Proteome of engineered Pseudomonas putida KT2440 strain JE3692 grown on glucose [1-286 of 1721]

Pseudomonas putida KT2440 is a soil bacterium used as a host for converting plant-derived sugars into chemicals. Strain JE3692 was engineered to use xylose, through a xylose isomerase and xylulokinase pathway, and arabinose, through a heterologous oxidative pathway that includes L-arabinose dehydrogenase and L-arabonate dehydratase. Here the unevolved parental strain was grown in minimal medium with glucose as the carbon source and harvested in exponential phase for whole-cell proteomics.

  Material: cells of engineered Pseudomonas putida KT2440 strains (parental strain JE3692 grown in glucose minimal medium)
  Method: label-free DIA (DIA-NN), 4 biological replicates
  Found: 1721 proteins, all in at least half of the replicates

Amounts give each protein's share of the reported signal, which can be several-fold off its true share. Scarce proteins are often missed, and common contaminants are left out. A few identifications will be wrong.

1. tufB – Elongation factor Tu-B [Q88QN7]: 33000 ppm
2. groEL – Chaperonin GroEL [Q88N55]: 16000 ppm
3. PP_1015 – Sugar ABC transporter, periplasmic sugar-binding protein [Q88P38]: 14000 ppm
4. oprB-1 – Porin B [Q88P34]: 13000 ppm
5. fusA – Elongation factor G 1 [Q88QN8]: 13000 ppm
6. JBx_256583 – L-arabonate dehydratase: 12000 ppm
7. rpoB – DNA-directed RNA polymerase subunit beta [Q88QP2]: 11000 ppm
8. rpoC – DNA-directed RNA polymerase subunit beta' [Q88QP1]: 10000 ppm
9. sucC – Succinate--CoA ligase [ADP-forming] subunit beta [Q88FB2]: 10000 ppm
10. atpD – ATP synthase subunit beta [Q88BX4]: 9500 ppm
11. rpsA – 30S ribosomal protein S1 [Q88M03]: 9300 ppm
12. atpA – ATP synthase subunit alpha [Q88BX2]: 9200 ppm
13. oprF – Outer membrane protein OprF [Q88L46]: 7400 ppm
14. metK – S-adenosylmethionine synthase [Q88D60]: 7300 ppm
15. acnB – Aconitate hydratase B [Q88KF1]: 7300 ppm
16. aceE – Pyruvate dehydrogenase E1 component [Q88QZ5]: 6900 ppm
17. PP_1018 – Sugar ABC transporter, ATP-binding subunit [Q88P35]: 6900 ppm
18. rplA – Large ribosomal subunit protein uL1 [Q88QP4]: 6800 ppm
19. dnaK – Chaperone protein DnaK [Q88DU2]: 6500 ppm
20. rplB – Large ribosomal subunit protein uL2 [Q88QN2]: 6500 ppm
21. PP_4012 – Isocitrate dehydrogenase, NADP-dependent, monomeric-type [Q88FS1]: 6400 ppm
22. PP_3784 – Conserved domain protein [Q88GE0]: 6200 ppm
23. PP_1084 – Antioxidant, AhpC/Tsa family [Q88NW9]: 6100 ppm
24. fliC – Flagellin [Q88ES5]: 5700 ppm
25. rplC – Large ribosomal subunit protein uL3 [Q88QN5]: 5600 ppm
26. pnp – Polyribonucleotide nucleotidyltransferase [Q88DW0]: 5400 ppm
27. gap-1 – Glyceraldehyde-3-phosphate dehydrogenase [Q88P44]: 5400 ppm
28. rplE – Large ribosomal subunit protein uL5 [Q88QM3]: 5400 ppm
29. rpsD – Small ribosomal subunit protein uS4 [Q88QL2]: 5400 ppm
30. maeB – Malic enzyme [Q88CU5]: 5200 ppm
31. sucD – Succinyl-CoA ligase [Q88FB3]: 5000 ppm
32. tsf – Elongation factor Ts [Q88MH9]: 5000 ppm
33. JBx_256581 – L-arabinose dehydrogenase: 4900 ppm
34. kgdA – 2-oxoglutarate dehydrogenase, E1 component [Q88FA9]: 4700 ppm
35. rpsB – Small ribosomal subunit protein uS2 [Q88MI0]: 4600 ppm
36. ilvC – Ketol-acid reductoisomerase (NADP(+)) [Q88DZ0]: 4500 ppm
37. rplD – Large ribosomal subunit protein uL4 [Q88QN4]: 4400 ppm
38. htpG – Chaperone protein HtpG [Q88FB9]: 4400 ppm
39. rplP – Large ribosomal subunit protein uL16 [Q88QM8]: 4400 ppm
40. rne – Ribonuclease E [Q88LM4]: 4300 ppm
41. rpsG – Small ribosomal subunit protein uS7 [Q88QN9]: 4200 ppm
42. lpdG – Dihydrolipoyl dehydrogenase [Q88FB1]: 4200 ppm
43. carB – Carbamoyl phosphate synthase large chain [Q88DU6]: 4100 ppm
44. tig – Trigger factor [Q88KJ1]: 4100 ppm
45. rplF – Large ribosomal subunit protein uL6 [Q88QM0]: 4100 ppm
46. rpoA – DNA-directed RNA polymerase subunit alpha [Q88QL1]: 4000 ppm
47. gltB – Glutamate synthase, large subunit [Q88CV4]: 3900 ppm
48. oadA – Oxaloacetate decarboxylase, alpha subunit [Q88C37]: 3900 ppm
49. PP_3783 – Syringomycin biosynthesis enzyme 2 [Q88GE1]: 3800 ppm
50. rpsC – Small ribosomal subunit protein uS3 [Q88QM9]: 3700 ppm
51. rplY – Large ribosomal subunit protein bL25 [Q88PX7]: 3700 ppm
52. oprD – Porin D [Q88NK1]: 3600 ppm
53. rplI – Large ribosomal subunit protein bL9 [Q88DF1]: 3600 ppm
54. PP_3781 – Oxygen-independent Coproporphyrinogen III oxidase family protein [Q88GE3]: 3600 ppm
55. rpsJ – Small ribosomal subunit protein uS10 [Q88QN6]: 3600 ppm
56. purL – Phosphoribosylformylglycinamidine synthase [Q88P16]: 3600 ppm
57. infB – Translation initiation factor IF-2 [Q88DV7]: 3500 ppm
58. PP_3775 – Sarcosine oxidase, putative [Q88GE9]: 3500 ppm
59. rpsI – Small ribosomal subunit protein uS9 [Q88N96]: 3400 ppm
60. gap-2 – Glyceraldehyde-3-phosphate dehydrogenase [Q88KZ0]: 3400 ppm
61. proC-1 – Pyrroline-5-carboxylate reductase [Q88GE6]: 3400 ppm
62. ppsA – Phosphoenolpyruvate synthase [Q88L53]: 3300 ppm
63. aceF – Acetyltransferase component of pyruvate dehydrogenase complex [Q88QZ6]: 3300 ppm
64. oprI – Outer membrane lipoprotein OprI [Q88KG8]: 3200 ppm
65. kgdB – Dihydrolipoyllysine-residue succinyltransferase component of 2-oxoglutarate dehydrogenase complex [Q88FB0]: 3200 ppm
66. rplU – Large ribosomal subunit protein bL21 [Q88Q10]: 3200 ppm
67. glnA – Glutamine synthetase [Q88CY3]: 3200 ppm
68. rplO – Large ribosomal subunit protein uL15 [Q88QL6]: 3100 ppm
69. rpsH – Small ribosomal subunit protein uS8 [Q88QM1]: 3100 ppm
70. rplJ – Large ribosomal subunit protein uL10 [Q88QP3]: 3100 ppm
71. rplK – Large ribosomal subunit protein uL11 [Q88QP5]: 3100 ppm
72. ndk – Nucleoside diphosphate kinase [Q88PK1]: 3000 ppm
73. rpsE – Small ribosomal subunit protein uS5 [Q88QL8]: 3000 ppm
74. PP_1786 – Glycosyl transferase, putative [Q88LZ0]: 2900 ppm
75. PP_3777 – Methyltransferase domain-containing protein [Q88GE7]: 2800 ppm
76. rpsF – Small ribosomal subunit protein bS6 [Q88DE8]: 2700 ppm
77. tolC – Agglutination protein [Q88EE6]: 2700 ppm
78. nrdA – Ribonucleoside-diphosphate reductase [Q88NM8]: 2700 ppm
79. sdhA – Succinate dehydrogenase flavoprotein subunit [Q88FA7]: 2700 ppm
80. rpsK – Small ribosomal subunit protein uS11 [P59374]: 2600 ppm
81. argG – Argininosuccinate synthase [P59604]: 2600 ppm
82. edd – 6-phosphogluconate dehydratase [Q88P43]: 2600 ppm
83. gltA – Citrate synthase [Q88FA4]: 2600 ppm
84. valS – Valine--tRNA ligase [Q88P76]: 2500 ppm
85. efp – Elongation factor P [Q88LS0]: 2500 ppm
86. serA – D-3-phosphoglycerate dehydrogenase [Q88CM5]: 2500 ppm
87. aspS – Aspartate--tRNA(Asp/Asn) ligase [Q88NJ4]: 2500 ppm
88. rpsQ – Small ribosomal subunit protein uS17 [Q88QM6]: 2500 ppm
89. rplS – Large ribosomal subunit protein bL19 [Q88MV3]: 2400 ppm
90. glyA2 – Serine hydroxymethyltransferase 2 [Q88Q27]: 2400 ppm
91. trpB – Tryptophan synthase beta chain [Q88RP6]: 2400 ppm
92. rplX – Large ribosomal subunit protein uL24 [Q88QM4]: 2400 ppm
93. eda – 2-dehydro-3-deoxyphosphogluconate aldolase/4-hydroxy-2-oxoglutarate aldolase [Q88P29]: 2400 ppm
94. accC-2 – Acetyl-CoA carboxylase, biotin carboxylase [Q88C36]: 2400 ppm
95. clpB – Chaperone protein ClpB [Q88Q71]: 2400 ppm
96. pgl – 6-phosphogluconolactonase [Q88P30]: 2300 ppm
97. rpsL – Small ribosomal subunit protein uS12 [Q88QP0]: 2300 ppm
98. PP_0545 – Aldehyde dehydrogenase family protein [Q88QE9]: 2300 ppm
99. JBx_256584 – 2-keto-3-deoxy-L-arabonate dehydratase: 2300 ppm
100. arcA – Arginine deiminase [Q88P52]: 2300 ppm
101. tufA – Elongation factor Tu-A [Q88QP8]: 2200 ppm
102. zwf-1 – Glucose-6-phosphate 1-dehydrogenase [Q88P31]: 2200 ppm
103. nuoG – NADH-quinone oxidoreductase subunit G [Q88FH2]: 2200 ppm
104. fda – Fructose-1,6-bisphosphate aldolase [Q88D67]: 2200 ppm
105. leuA – 2-isopropylmalate synthase [Q88P28]: 2200 ppm
106. sodB – Superoxide dismutase [Fe] [Q88PD5]: 2200 ppm
107. PP_2080 – NAD-specific glutamate dehydrogenase [Q88L55]: 2200 ppm
108. lysS – Lysine--tRNA ligase [Q88MS3]: 2100 ppm
109. rplN – Large ribosomal subunit protein uL14 [Q88QM5]: 2100 ppm
110. atpF – ATP synthase subunit b [Q88BX0]: 2100 ppm
111. guaA – GMP synthase [glutamine-hydrolyzing] [Q88P21]: 2100 ppm
112. pal – Peptidoglycan-associated lipoprotein [P0A138]: 2100 ppm
113. nusA – Transcription termination/antitermination protein NusA [Q88DV6]: 2100 ppm
114. tyrB-1 – Aromatic-amino-acid aminotransferase [Q88LG1]: 2000 ppm
115. eno – Enolase [Q88MF9]: 2000 ppm
116. rplT – Large ribosomal subunit protein bL20 [Q88K24]: 2000 ppm
117. PP_3089 – Type VI secretion system effector, Hcp1 family [Q88IB0]: 2000 ppm
118. PP_0897 – Fumarate hydratase, class I [Q88PF3]: 2000 ppm
119. ilvD – Dihydroxy-acid dehydratase [Q88CQ2]: 2000 ppm
120. cysNC – Sulfate adenylyltransferase subunit 1 [Q88NA8]: 2000 ppm
121. rplM – Large ribosomal subunit protein uL13 [Q88N97]: 1900 ppm
122. alaS – Alanine--tRNA ligase [Q88EI8]: 1900 ppm
123. hupB – DNA-binding protein HU-beta [Q88KI7]: 1900 ppm
124. PP_1071 – Amino acid ABC transporter, periplasmic amino acid-binding protein [Q88NY2]: 1900 ppm
125. pykA – Pyruvate kinase [Q88N54]: 1900 ppm
126. cysI – Sulphite reductase hemoprotein, beta subunit [Q88KB9]: 1900 ppm
127. atpG – ATP synthase gamma chain [Q88BX3]: 1900 ppm
128. PP_0397 – Protein kinase [Q88QU0]: 1900 ppm
129. clpX – ATP-dependent Clp protease ATP-binding subunit ClpX [Q88KI9]: 1900 ppm
130. deaD – ATP-dependent RNA helicase DeaD [Q88LR1]: 1900 ppm
131. rho – Transcription termination factor Rho [Q88CG7]: 1900 ppm
132. rpsP – Small ribosomal subunit protein bS16 [Q88MV6]: 1800 ppm
133. rpsU – Small ribosomal subunit protein bS21 [P0A165]: 1800 ppm
134. PP_4473 – Aspartate kinase [Q88EI9]: 1800 ppm
135. ileS – Isoleucine--tRNA ligase [Q88Q92]: 1800 ppm
136. PP_4037 – Glutamate synthase, small subunit, putative [Q88FQ1]: 1800 ppm
137. pyrG – CTP synthase [Q88MG1]: 1800 ppm
138. PP_3443 – Glyceraldehyde-3-phosphate dehydrogenase, putative [Q88HB7]: 1800 ppm
139. secA – Protein translocase subunit SecA [Q88N69]: 1800 ppm
140. PP_3785 – Uncharacterized protein [Q88GD9]: 1800 ppm
141. PP_4202 – Electron transfer flavoprotein, beta subunit [Q88F96]: 1800 ppm
142. PP_4867 – Branched-chain amino acid ABC transporter, periplasmic amino acid-binding protein [Q88DF8]: 1800 ppm
143. rpsM – Small ribosomal subunit protein uS13 [Q88QL3]: 1800 ppm
144. PP_0168 – Surface adhesion protein, putative [Q88RG2]: 1800 ppm
145. leuS – Leucine--tRNA ligase [Q88DN1]: 1700 ppm
146. pepA – Probable cytosol aminopeptidase [Q88P73]: 1700 ppm
147. rpsN – Small ribosomal subunit protein uS14 [Q88QM2]: 1700 ppm
148. PP_0766 – DUF1329 domain-containing protein [Q88PT2]: 1700 ppm
149. rplQ – Large ribosomal subunit protein bL17 [Q88QL0]: 1700 ppm
150. pgk – Phosphoglycerate kinase [Q88D64]: 1700 ppm
151. rplL – Large ribosomal subunit protein bL12 [P0A157]: 1700 ppm
152. PP_4448 – Helicase HerA central domain-containing protein [Q88EL4]: 1700 ppm
153. rpsS – Small ribosomal subunit protein uS19 [Q88QN1]: 1700 ppm
154. lon-2 – Lon protease [Q88KI8]: 1700 ppm
155. PP_4034 – N-carbamoyl-beta-alanine amidohydrolase, putative [Q88FQ3]: 1700 ppm
156. glyS – Glycine--tRNA ligase beta subunit [Q88RR9]: 1700 ppm
157. braC – Branched-chain amino acid ABC transporter, periplasmic amino acid-binding protein [Q88NR4]: 1700 ppm
158. PP_1366 – Transcriptional regulator MvaT, P16 subunit [Q88N50]: 1600 ppm
159. sdhB – Succinate dehydrogenase, iron-sulfur protein [Q88FA8]: 1600 ppm
160. rplR – Large ribosomal subunit protein uL18 [Q88QL9]: 1600 ppm
161. potF-2 – Putrescine ABC transporter, periplasmic putrescine-binding protein [Q88CJ9]: 1600 ppm
162. rplW – Large ribosomal subunit protein uL23 [Q88QN3]: 1600 ppm
163. PP_3786 – Aminotransferase [Q88GD8]: 1600 ppm
164. PP_0674 – ABC transporter, ATP-binding protein [Q88Q24]: 1600 ppm
165. prs – Ribose-phosphate pyrophosphokinase [Q88PX6]: 1600 ppm
166. icd – Isocitrate dehydrogenase [Q88FS2]: 1600 ppm
167. ilvB – Acetolactate synthase [Q88DY8]: 1600 ppm
168. proS – Proline--tRNA ligase [Q88NK2]: 1600 ppm
169. thiC – Phosphomethylpyrimidine synthase [Q88DA5]: 1500 ppm
170. purA – Adenylosuccinate synthetase [Q88DD8]: 1500 ppm
171. gyrA – DNA gyrase subunit A [Q88M08]: 1500 ppm
172. PP_0985 – Cold-shock domain family protein [Q88P68]: 1500 ppm
173. PP_5044 – GTP-binding protein TypA/BipA [Q88CY5]: 1500 ppm
174. purH – Bifunctional purine biosynthesis protein PurH [Q88DK3]: 1500 ppm
175. JBx_256582 – L-arabinolactonase: 1500 ppm
176. JBx_256585 – 2-ketoglutarate semialdehyde dehydrogenase: 1500 ppm
177. PP_4201 – Electron transfer flavoprotein, alpha subunit [Q88F97]: 1500 ppm
178. clpA – ATP-dependent Clp protease, ATP-binding subunit ClpA [Q88FS5]: 1500 ppm
179. fabG – 3-oxoacyl-(Acyl-carrier-protein) reductase [Q88LL6]: 1500 ppm
180. rpmC – Large ribosomal subunit protein uL29 [Q88QM7]: 1500 ppm
181. rpmB – Large ribosomal subunit protein bL28 [Q88C99]: 1400 ppm
182. thrC – Threonine synthase [Q88MU7]: 1400 ppm
183. ftsZ – Cell division protein FtsZ [Q59692]: 1400 ppm
184. ilvE – Branched-chain-amino-acid aminotransferase [Q88H54]: 1400 ppm
185. rplV – Large ribosomal subunit protein uL22 [Q88QN0]: 1400 ppm
186. purB – Adenylosuccinate lyase [Q88FR7]: 1400 ppm
187. iscS – Cysteine desulfurase IscS [Q88PK8]: 1400 ppm
188. acsA1 – Acetyl-coenzyme A synthetase 1 [Q88EH6]: 1400 ppm
189. PP_1099 – Cold-shock domain family protein [Q88NV5]: 1400 ppm
190. PP_4038 – Dihydroorotate dehydrogenase family protein [Q88FQ0]: 1400 ppm
191. accC-1 – Acetyl-CoA carboxylase, biotin carboxylase [Q88QD6]: 1400 ppm
192. PP_0258 – LysM domain protein [Q88R76]: 1400 ppm
193. nuoF – NADH dehydrogenase I, F subunit [Q88FH3]: 1300 ppm
194. cynT – Carbonic anhydrase [Q88RM9]: 1300 ppm
195. nuoC – NADH-quinone oxidoreductase subunit C/D [Q88FH5]: 1300 ppm
196. gyrB – DNA gyrase subunit B [Q88RW6]: 1300 ppm
197. gmd – GDP-mannose 4,6-dehydratase [Q88LX8]: 1300 ppm
198. PP_1016 – Sugar ABC transporter, permease protein [Q88P37]: 1300 ppm
199. rpoS – RNA polymerase sigma factor RpoS [Q88ME8]: 1300 ppm
200. metF – Methylenetetrahydrofolate reductase [Q88D51]: 1300 ppm
201. mreB – Rod shape-determining protein MreB [Q88PB7]: 1300 ppm
202. PP_3691 – DNA helicase-related protein [Q88GN0]: 1300 ppm
203. rpsR – Small ribosomal subunit protein bS18 [Q88DE9]: 1300 ppm
204. acpP – Acyl carrier protein [Q88LL5]: 1300 ppm
205. frr – Ribosome-recycling factor [Q88MH7]: 1300 ppm
206. argS – Arginine--tRNA ligase [Q88CU1]: 1300 ppm
207. groES – Co-chaperonin GroES [Q88N56]: 1300 ppm
208. tktA – Transketolase [Q88D62]: 1200 ppm
209. PP_2928 – Saccharopine dehydrogenase [Q88IS1]: 1200 ppm
210. PP_0913 – Imelysin-like domain-containing protein [Q88PD7]: 1200 ppm
211. pheT – Phenylalanine--tRNA ligase beta subunit [Q88K22]: 1200 ppm
212. PP_3106 – Uncharacterized protein [Q88I93]: 1200 ppm
213. infC – Translation initiation factor IF-3 [Q88K26]: 1200 ppm
214. rpoD – RNA polymerase sigma factor RpoD [Q88QU7]: 1200 ppm
215. PP_3788 – Non-ribosomal peptide synthetase, putative [Q88GD6]: 1200 ppm
216. cspA-2 – Cold shock protein CspA [Q88K29]: 1200 ppm
217. murA – UDP-N-acetylglucosamine 1-carboxyvinyltransferase [Q88P88]: 1200 ppm
218. argH – Argininosuccinate lyase [P59618]: 1200 ppm
219. aapJ – General amino acid ABC transporter, periplasmic binding protein [Q88NB5]: 1100 ppm
220. fpr – Ferredoxin--NADP reductase [Q88MD5]: 1100 ppm
221. PP_1791 – Aldolase/synthase, putative [Q88LY5]: 1100 ppm
222. mqo1 – Probable malate:quinone oxidoreductase 1 [Q88PU7]: 1100 ppm
223. davT – 5-aminovalerate aminotransferase DavT [Q88RB9]: 1100 ppm
224. PP_3095 – Chaperone-associated ATPase, putative [Q88IA4]: 1100 ppm
225. metG – Methionine--tRNA ligase [Q88NV7]: 1100 ppm
226. trpA – Tryptophan synthase alpha chain [Q88RP7]: 1100 ppm
227. PP_0570 – Extracellular protein, putative [Q88QC4]: 1100 ppm
228. hslU – ATP-dependent protease ATPase subunit HslU [Q88D27]: 1100 ppm
229. PP_3839 – Alcohol dehydrogenase, zinc-containing [Q88G86]: 1100 ppm
230. guaB – Inosine-5'-monophosphate dehydrogenase [Q88P22]: 1100 ppm
231. PP_3787 – Beta-ketoacyl-[acyl-carrier-protein] synthase III N-terminal domain-containing protein [Q88GD7]: 1000 ppm
232. arcB – Ornithine carbamoyltransferase, catabolic [Q88P53]: 1000 ppm
233. leuC – 3-isopropylmalate dehydratase large subunit [Q88LE8]: 1000 ppm
234. ahpC – Alkyl hydroperoxide reductase, C subunit [Q88K52]: 1000 ppm
235. gltD – Glutamate synthase, small subunit [Q88CV5]: 1000 ppm
236. fabV – Enoyl-[acyl-carrier-protein] reductase [NADH] [Q88E33]: 1000 ppm
237. pgi2 – Glucose-6-phosphate isomerase 2 [Q88DW7]: 1000 ppm
238. bamB – Outer membrane protein assembly factor BamB [Q88PJ4]: 1000 ppm
239. purM – Phosphoribosylformylglycinamidine cyclo-ligase [Q88MA9]: 1000 ppm
240. hfq – RNA-binding protein Hfq [Q88DD3]: 1000 ppm
241. adk – Adenylate kinase [P0A136]: 1000 ppm
242. davD – Glutarate-semialdehyde dehydrogenase [Q88RC0]: 980 ppm
243. PP_0680 – ATP-dependent protease, putative [Q88Q18]: 970 ppm
244. prlC – Oligopeptidase A [Q88RN3]: 970 ppm
245. ftsH – ATP-dependent zinc metalloprotease FtsH [Q88DV1]: 960 ppm
246. argC1 – N-acetyl-gamma-glutamyl-phosphate reductase 1 [Q88QQ6]: 960 ppm
247. tolB – Tol-Pal system protein TolB [P0A173]: 950 ppm
248. hom – Homoserine dehydrogenase [Q88MU8]: 950 ppm
249. cobW – Cobalamin biosynthesis protein CobW [Q88H57]: 940 ppm
250. katG – Catalase-peroxidase [Q88GQ0]: 930 ppm
251. thrS – Threonine--tRNA ligase [Q88K27]: 920 ppm
252. fbp – Fructose-1,6-bisphosphatase class 1 [Q88CY9]: 910 ppm
253. tpx – Probable thiol peroxidase [Q88GY0]: 910 ppm
254. bamA – Outer membrane protein assembly factor BamA [Q88MH2]: 910 ppm
255. ftsA – Cell division protein ftsA [Q88N72]: 910 ppm
256. PP_1210 – DNA-binding stress protein, putative [Q88NJ7]: 900 ppm
257. dapB – 4-hydroxy-tetrahydrodipicolinate reductase [Q88DU4]: 900 ppm
258. PP_5303 – Endoribonuclease [Q88C80]: 900 ppm
259. prc – Tail-specific protease prc [Q88M55]: 890 ppm
260. dnaN – Beta sliding clamp [P0A120]: 890 ppm
261. oprQ – Outer membrane protein OprE3 [Q88R66]: 890 ppm
262. PP_1787 – Tetratricopeptide repeat protein [Q88LY9]: 880 ppm
263. fabB – 3-oxoacyl-(Acyl-carrier-protein) synthase I [Q88FC3]: 880 ppm
264. pepN – Aminopeptidase N [Q88LB8]: 870 ppm
265. rpmA – Large ribosomal subunit protein bL27 [Q88Q09]: 850 ppm
266. minD – Site-determining protein [Q88M42]: 850 ppm
267. galU – UTP--glucose-1-phosphate uridylyltransferase [Q88GA4]: 830 ppm
268. secD – Protein translocase subunit SecD [Q88PL5]: 830 ppm
269. rpsT – Small ribosomal subunit protein bS20 [Q88Q95]: 830 ppm
270. PP_1325 – Lipoprotein, putative [Q88N87]: 830 ppm
271. serS – Serine--tRNA ligase [Q88FT2]: 830 ppm
272. PP_1780 – Mannosyltransferase, putative [Q88LZ6]: 820 ppm
273. PP_1770 – 3-phosphoshikimate 1-carboxyvinyltransferase [Q88M05]: 820 ppm
274. hupN – DNA-binding protein HU, form N [Q88P78]: 820 ppm
275. rmlB – dTDP-glucose 4,6-dehydratase [Q88LZ1]: 810 ppm
276. tyrB-2 – Aromatic-amino-acid aminotransferase [Q88GX7]: 810 ppm
277. oprH – Outer membrane protein H1 [Q88NM2]: 810 ppm
278. yajC – Preprotein translocase, YajC subunit [Q88PL6]: 800 ppm
279. PP_0584 – Methyl-accepting chemotaxis transducer [Q88QB0]: 800 ppm
280. PP_3108 – Rhs-related protein [Q88I91]: 790 ppm
281. ribH – 6,7-dimethyl-8-ribityllumazine synthase [Q88QH6]: 780 ppm
282. PP_3099 – Uricase/urate oxidase [Q88IA0]: 780 ppm
283. ilvN – Acetolactate synthase, small subunit [Q88DY9]: 780 ppm
284. rhlE – ATP-dependent RNA helicase RhlE [Q88D48]: 780 ppm
285. PP_1121 – OmpA family protein [Q88NT3]: 780 ppm
286. purF – Amidophosphoribosyltransferase [Q88LD5]: 780 ppm

Translation elongation factors, the GroEL chaperonin, ATP synthase and RNA polymerase lead the list, as expected for growing cells. The periplasmic glucose-binding protein of the sugar ABC transporter (PP_1015) and the glucose porin OprB are among the most abundant proteins, reflecting glucose uptake through the outer membrane and periplasm. The heterologous arabinose enzymes L-arabonate dehydratase and L-arabinose dehydrogenase are also highly ranked even though no arabinose was supplied. Values are each protein's share of the total measured protein signal, not absolute amounts.